## Acetoacetyl-CoA

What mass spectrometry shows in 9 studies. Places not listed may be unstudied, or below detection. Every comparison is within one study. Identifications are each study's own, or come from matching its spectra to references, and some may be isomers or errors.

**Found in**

cultured cells (Saccharomyces cerevisiae) | 2 studies
CAR T cells (Homo sapiens) | 1 study
left ventricle (Homo sapiens) | 1 study
right ventricle (Homo sapiens) | 1 study
peritoneal macrophages (Mus musculus) | 1 study
RAW264.7 cells (Mus musculus) | 1 study
liver (Mus musculus) | 1 study
hematopoietic stem and progenitor cells (Mus musculus) | 1 study
retina (Rattus norvegicus) | 1 study